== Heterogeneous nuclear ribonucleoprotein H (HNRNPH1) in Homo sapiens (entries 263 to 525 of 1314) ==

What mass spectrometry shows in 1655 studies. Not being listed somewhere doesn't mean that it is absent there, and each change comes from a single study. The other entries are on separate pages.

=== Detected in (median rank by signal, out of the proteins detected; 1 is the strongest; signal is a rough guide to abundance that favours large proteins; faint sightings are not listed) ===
prostate cancer cells  #160 of 4500 (4 studies, 85 to 360)
SW1463 cells  #230 of 8600 (1 study)
MV4-11 cells  #200 of 6300 (6 studies, 49 to 340)
HGEK-16 gingival keratinocytes (Homo sapiens with Aggregatibacter aphrophilus)  #140 of 3300 (1 study)
CD4+ CAR-T cells  #180 of 5100 (1 study)
SK-OV-3 cells  #140 of 3400 (6 studies, 43 to 360)
N/TERT-1 keratinocytes  #200 of 6900 (1 study)
PL45 cells  #120 of 2500 (1 study)
Huh1 cells  #190 of 5900 (2 studies, 170 to 210)
proximal tubular epithelial cells  #200 of 6400 (1 study)
SUIT-2 cells  #120 of 2300 (2 studies, 110 to 130)
kidney endothelial cells  #230 of 8500 (1 study)
PC-3 and PC-3M cells  #130 of 2600 (1 study)
trophoblast stem cells  #180 of 5200 (2 studies, 140 to 220)
A549 cells  #200 of 6200 (32 studies, middle half 120 to 430)
induced regulatory T cells  #150 of 3500 (1 study)
AC16 cells (Homo sapiens with Severe acute respiratory syndrome coronavirus 2)  #170 of 4400 (1 study)
DLD-1 cells  #160 of 3800 (9 studies, middle half 79 to 210)
neurons  #190 of 5800 (1 study)
double-positive cells  #190 of 5800 (1 study)
RCC4 cells  #200 of 6300 (1 study)
ovarian tumor  #220 of 7300 (3 studies, 150 to 360)
A431 cells  #200 of 6200 (4 studies, 33 to 440)
MOLT-4 cells  #190 of 5600 (2 studies, 140 to 240)
triple-negative breast cancer cells  #120 of 2300 (1 study)
RKO cells  #190 of 5200 (9 studies, middle half 140 to 220)
MDA-MB-231 cells  #170 of 4100 (39 studies, middle half 120 to 290)
lung endothelial cells  #240 of 8500 (1 study)
Caki-2 cells  #120 of 2100 (2 studies, 110 to 130)
imBMEP-A cells  #160 of 3500 (1 study)
HBLAK cells  #130 of 2400 (1 study)
U2OS cells  #180 of 4800 (20 studies, middle half 150 to 310)
chronic lymphocytic leukemia cells  #160 of 3800 (3 studies, 96 to 220)
MUTZ-3 cells  #170 of 4200 (1 study)
LX-2 cells  #230 of 7300 (2 studies, 160 to 300)
IGROV1 cells  #190 of 5200 (1 study)
oral squamous cell carcinoma  #180 of 4600 (1 study)
SNU-475 cells  #86 of 1000 (1 study)
TT cells  #240 of 8100 (1 study)
T cells  #160 of 3700 (7 studies, 100 to 570)
HFF-1 cells (Homo sapiens with Human betaherpesvirus 5)  #190 of 5100 (1 study)
HT-29 cells  #230 of 7100 (6 studies, 86 to 510)
BT-474 cells  #210 of 5800 (4 studies, 160 to 1200)
KMS-34 cells  #180 of 4700 (1 study)
SCC13 cells  #180 of 4400 (1 study)
trophectoderm stem cells  #150 of 3000 (1 study)
iPSC-derived astrocytes  #220 of 6800 (3 studies, 150 to 440)
pheochromocytoma cells  #160 of 3600 (1 study)
SQ20B cells  #160 of 3200 (1 study)
SCC61 cells  #160 of 3300 (1 study)
NB1 cells  #250 of 8300 (2 studies, 170 to 330)
umbilical cord blood  #130 of 2200 (1 study)
AMO-1 cells  #170 of 3900 (2 studies, 93 to 250)
Hs 578T cells  #210 of 5600 (2 studies, 140 to 280)
CD34+ hematopoietic stem/progenitor cells  #230 of 7000 (1 study)
conventional CD4+ T cells  #150 of 3000 (1 study)
MDA-MB-436 cells  #110 of 1600 (1 study)
AGS cells  #200 of 5300 (3 studies, 130 to 210)
NCI-H929 cells  #260 of 8500 (1 study)
granulosa cells  #180 of 4000 (4 studies, 85 to 240)
BPH1 cells  #110 of 1600 (1 study)
iPSC-derived neural stem cells (Homo sapiens with Zika virus)  #110 of 1500 (1 study)
cardiac endothelial cells  #260 of 8400 (1 study)
U-87 MG cells  #200 of 5200 (4 studies, 150 to 540)
NCI-H838 cells  #160 of 3100 (1 study)
diffuse intrinsic pontine glioma cells  #140 of 2600 (1 study)
Panc-1 cells  #210 of 5300 (9 studies, middle half 200 to 230)
MCF7 cells  #180 of 4200 (36 studies, middle half 120 to 310)
HPAC cells  #140 of 2400 (3 studies, 120 to 170)
activated CD4+ T cells  #170 of 3400 (1 study)
liver endothelial cells  #260 of 8400 (1 study)
retinal pigment epithelium  #240 of 7100 (1 study)
SCC-25 cells  #160 of 3300 (1 study)
LNCaP cells  #200 of 5000 (8 studies, middle half 120 to 260)
T-REx-293 cells  #240 of 7100 (2 studies, 96 to 390)
HUVEC  #230 of 6000 (7 studies, 160 to 1200)
high-grade glioma  #170 of 3500 (2 studies, 87 to 260)
colorectal cancer organoids  #200 of 4600 (4 studies, 130 to 670)
SUIT-2.028 cells  #120 of 1700 (1 study)
MelJuSo cells  #210 of 5000 (2 studies, 120 to 300)
KURAMOCHI cells  #210 of 5100 (1 study)
CD8+ T cells  #140 of 2400 (4 studies, 89 to 230)
dental pulp stem cells  #200 of 4400 (1 study)
DKFZ-BT40 cells  #220 of 5600 (1 study)
H1975 cells  #160 of 3000 (1 study)
HPDE cells  #150 of 2500 (1 study)
QH cells  #180 of 3500 (1 study)
iPSC-derived podocytes  #180 of 3400 (1 study)
NCM460 cells  #110 of 1300 (1 study)
RT-112 cells  #150 of 2600 (2 studies, 50 to 260)
JSQ-3 cells  #170 of 3300 (1 study)
293T cells  #220 of 5400 (2 studies, 130 to 320)
bladder cancer cell lines  #210 of 4900 (1 study)
OE33 cells  #210 of 4600 (2 studies, 130 to 280)
H1944 cells  #160 of 2700 (1 study)
umbilical vein endothelial cells  #200 of 4100 (6 studies, 120 to 440)
SK-N-SH cells (Homo sapiens with Severe acute respiratory syndrome coronavirus 2)  #210 of 4600 (1 study)
breast tumor  #190 of 3700 (8 studies, middle half 120 to 270)
dermal microvascular endothelial cells  #260 of 6700 (2 studies, 140 to 370)
Huh7 cells (Homo sapiens with Severe acute respiratory syndrome coronavirus 2)  #240 of 5900 (2 studies, 190 to 290)
iPSC-derived neural cells  #290 of 8300 (1 study)
glioblastoma  #190 of 3600 (7 studies, 77 to 770)
pancreatic tumor epithelium  #180 of 3200 (1 study)
liver metastasis  #270 of 7000 (1 study)
PeTa cells  #190 of 3700 (1 study)
HPNE cells  #160 of 2600 (2 studies, 130 to 200)
HT-1080 cells  #230 of 5000 (5 studies, 100 to 360)
low-grade serous ovarian cancer cells  #190 of 3400 (1 study)
THP-1 macrophages  #180 of 3200 (11 studies, middle half 120 to 280)
OCI-Ly1 cells  #290 of 7900 (1 study)
gingival fibroblasts (Homo sapiens with Human alphaherpesvirus 1)  #240 of 5200 (1 study)
OMM2.5 cells  #190 of 3400 (1 study)
T24 cells  #220 of 4400 (4 studies, 140 to 490)
A-498 cells  #240 of 5300 (2 studies, 140 to 350)
microglia  #280 of 7200 (1 study)
SW480 and SW620 cells  #200 of 3700 (1 study)
naive pluripotent stem cells  #220 of 4300 (1 study)
low-grade serous ovarian carcinoma cell lines  #250 of 5500 (1 study)
AsPC-1 cells  #210 of 4000 (3 studies, 210 to 240)
oral squamous cell carcinoma tissue  #140 of 1700 (1 study)
Caki-1 cells  #160 of 2200 (3 studies, 100 to 560)
dermal lymphatic endothelial cells  #230 of 4600 (1 study)
alveolar type 2 epithelial cells  #170 of 2600 (1 study)
HFE cells  #140 of 1700 (1 study)
GP2d cells  #270 of 6200 (1 study)
MCF10A cells  #200 of 3400 (11 studies, middle half 170 to 250)
iPSC-derived cardiomyocytes  #230 of 4600 (8 studies, middle half 96 to 280)
cortical plate  #170 of 2600 (1 study)
striatum  #100 of 840 (1 study)
BEAS-2B cells  #170 of 2500 (3 studies, 80 to 430)
head and neck squamous cell carcinoma tumor  #330 of 9200 (1 study)
iPSC-derived neural stem cells  #140 of 1500 (1 study)
SK-BR-3 cells  #260 of 5600 (3 studies, 100 to 1700)
iPSC-derived cardiomyocyte differentiation culture  #230 of 4400 (1 study)
jejunal mucosa  #280 of 6400 (1 study)
blood outgrowth endothelial cells  #320 of 8300 (1 study)
iPSC-derived cortical neurons  #260 of 5500 (2 studies, 55 to 460)
293T cells (Homo sapiens with Severe acute respiratory syndrome coronavirus 2)  #310 of 7600 (1 study)
MDA-MB-468 cells  #270 of 5600 (5 studies, 120 to 1200)
KM12C cells  #300 of 6800 (1 study)
DKFZ-BT66 cells  #270 of 5700 (1 study)
cortical organoids  #250 of 4800 (5 studies, 77 to 660)
SeAx cells  #210 of 3500 (1 study)
EA.hy926 cells  #320 of 7900 (2 studies, 110 to 540)
placental villi  #210 of 3200 (1 study)
CFPAC-1 cells  #170 of 2200 (2 studies, 140 to 210)
A431/CCKBR cells  #220 of 3500 (1 study)
VM-Cub-1 cells  #180 of 2400 (1 study)
HK-2 cells (Homo sapiens with Severe acute respiratory syndrome coronavirus 2)  #240 of 4300 (1 study)
SK-MEL-28 cells  #310 of 7000 (2 studies, 220 to 400)
Panc 10.05 cells  #280 of 5500 (1 study)
lung tumor  #260 of 4700 (5 studies, 200 to 480)
SUM159PT cells  #280 of 5600 (6 studies, 91 to 1100)
placental villi (Homo sapiens with Zika virus)  #210 of 3200 (1 study)
hepatic stellate cells  #300 of 6400 (1 study)
Hs 766T cells  #180 of 2400 (2 studies, 140 to 220)
LN-18 cells  #180 of 2300 (1 study)
cerebellar cortex  #110 of 790 (1 study)
KM12SM cells  #310 of 6700 (1 study)
HCC827 cells  #250 of 4500 (2 studies, 100 to 410)
HCCLM3 cells  #290 of 5800 (1 study)
esophageal epithelium  #190 of 2500 (1 study)
A549 cells (Homo sapiens with Severe acute respiratory syndrome coronavirus 2)  #240 of 4100 (4 studies, 120 to 610)
prostate tumor xenograft  #150 of 1500 (1 study)
iPSC-derived midbrain dopaminergic neurons  #320 of 6800 (2 studies, 290 to 350)
gingival epithelial cells  #130 of 1100 (1 study)
adipose-derived stem cells  #210 of 3100 (1 study)
HCC38 cells  #120 of 960 (1 study)
iPSC-derived neural stem cells (Homo sapiens with Dengue virus)  #150 of 1500 (1 study)
SEM cells  #350 of 8100 (1 study)
ES-2 cells  #270 of 4800 (1 study)
pancreatic islets  #270 of 4700 (3 studies, 120 to 1800)
CD8+ T cell clones  #210 of 2800 (1 study)
midbrain organoids  #260 of 4400 (2 studies, 72 to 450)
astrocytes  #250 of 4000 (3 studies, 110 to 970)
Kasumi-1 cells  #270 of 4500 (3 studies, 110 to 360)
LM2 cells  #340 of 7400 (1 study)
H4 neuroglioma cells  #240 of 3500 (1 study)
glioblastoma stem cells  #220 of 2900 (2 studies, 59 to 370)
ascending colon  #190 of 2300 (1 study)
colon organoids  #240 of 3300 (3 studies, 120 to 410)
OVSAHO cells  #290 of 5000 (1 study)
cytotrophoblast progenitor cells  #220 of 2900 (1 study)
epidermal keratinocytes  #220 of 2900 (3 studies, 140 to 450)
peripheral blood mononuclear cells  #320 of 5900 (5 studies, 170 to 1700)
skeletal muscle myotubes  #240 of 3400 (2 studies, 130 to 350)
HaCaT cells  #200 of 2300 (10 studies, middle half 170 to 290)
lateral ganglionic eminence  #120 of 770 (1 study)
intermediate monocytes  #270 of 4100 (1 study)
melanoma  #360 of 7300 (3 studies, 320 to 530)
pancreatic ductal adenocarcinoma cells  #160 of 1400 (1 study)
H1792 cells  #230 of 2900 (1 study)
cerebellar white matter  #130 of 890 (1 study)
iPSC-derived neuronal cells  #370 of 7600 (1 study)
metastatic tumor  #190 of 2100 (1 study)
NB4 cells  #300 of 4900 (2 studies, 100 to 490)
low-density neutrophils  #240 of 3200 (1 study)
WM-266-4 cells  #210 of 2500 (1 study)
A673 cells  #330 of 5900 (2 studies, 230 to 430)
H226 cells  #240 of 3100 (1 study)
iPSC-derived endothelial cells  #360 of 6700 (1 study)
NUGC cells  #210 of 2200 (1 study)
pancreatic cancer cells  #350 of 6300 (3 studies, 98 to 940)
cardiac microtissue  #250 of 3300 (1 study)
PC-3 cells  #340 of 5800 (10 studies, middle half 150 to 550)
monocyte-derived dendritic cells  #200 of 2100 (1 study)
SK-HEP-1 cells  #270 of 3600 (1 study)
coronary artery endothelial cells  #280 of 3900 (4 studies, 96 to 340)
ovary  #270 of 3600 (2 studies, 140 to 390)
medial ganglionic eminence  #120 of 760 (1 study)
ARPE-19 cells  #360 of 6600 (2 studies, 210 to 520)
aortic endothelial cells  #350 of 6100 (2 studies, 220 to 480)
iPSC-derived retinal pigment epithelium  #400 of 7600 (1 study)
CD3+ T cells  #250 of 3100 (1 study)
MSTO-211H spheroids  #87 of 360 (1 study)
HFF-1 cells  #310 of 4700 (4 studies, 260 to 810)
ventricular zone  #230 of 2600 (1 study)
1321N1 cells  #480 of 11000 (1 study)
intestinal epithelial cell monolayers  #340 of 5500 (1 study)
vertebral bone marrow  #130 of 760 (1 study)
NIH:OVCAR-3 cells  #330 of 4900 (1 study)
articular chondrocytes  #290 of 4000 (2 studies, 180 to 410)
skin organoid epidermis  #390 of 7100 (1 study)
cancer-associated fibroblasts  #380 of 6700 (2 studies, 240 to 530)
circulating osteoprogenitor cells  #250 of 2900 (1 study)
UPMD2 cells  #260 of 3200 (1 study)
LS180 cells  #500 of 11000 (1 study)
fibroblasts (Homo sapiens with Human betaherpesvirus 5)  #400 of 6900 (1 study)
ReN-derived astrocytes  #230 of 2300 (1 study)
lymph node  #220 of 2000 (1 study)
HEK293T cells (Homo sapiens with Human immunodeficiency virus 2)  #140 of 820 (1 study)
urothelial tumor cells  #290 of 3700 (1 study)
KM12 cells  #360 of 5500 (2 studies, 97 to 620)
ovarian carcinoma  #320 of 4400 (1 study)
luminal progenitor cells  #370 of 5800 (1 study)
kidney tubular epithelial cells  #460 of 9200 (1 study)
hippocampal graft (Homo sapiens with Mus musculus)  #430 of 7600 (1 study)
keratinocytes  #310 of 4100 (6 studies, 180 to 440)
choroid plexus organoids  #390 of 6300 (1 study)
VL-17A cells  #380 of 6100 (1 study)
urothelial tumoroids  #300 of 3800 (1 study)
MKN cells  #230 of 2200 (1 study)
Calu-3 cells (Homo sapiens with Severe acute respiratory syndrome coronavirus 2)  #430 of 7400 (4 studies, 160 to 570)
induced hepatocytes  #380 of 5900 (1 study)
neuroblastoma cells  #200 of 1600 (3 studies, 140 to 370)
Calu-3 cells  #440 of 7400 (2 studies, 370 to 510)
skin tumor  #300 of 3500 (2 studies, 86 to 520)
thrombus  #250 of 2300 (1 study)
tumor-associated macrophages  #350 of 4700 (2 studies, 270 to 430)
THP-1 macrophages (Homo sapiens with Vaccinia virus)  #440 of 7200 (1 study)
ileum  #310 of 3500 (1 study)
LPS141 cells  #420 of 6600 (1 study)
honeycomb cyst airway  #310 of 3500 (1 study)
macrophages  #310 of 3600 (2 studies, 280 to 340)
prostate cancer organoids  #440 of 7100 (1 study)
foreskin fibroblasts  #280 of 3000 (3 studies, 240 to 760)
neural retina  #150 of 810 (1 study)
pancreatic β-like cell spheroids  #250 of 2400 (1 study)
menstrual blood-derived mesenchymal stem cells  #190 of 1300 (1 study)
bone marrow plasma cells  #370 of 4900 (2 studies, 190 to 550)
exocrine pancreas  #400 of 5800 (2 studies, 290 to 510)
ChiPS4 cells  #330 of 3900 (1 study)
monocyte-derived macrophages  #340 of 3900 (10 studies, middle half 230 to 420)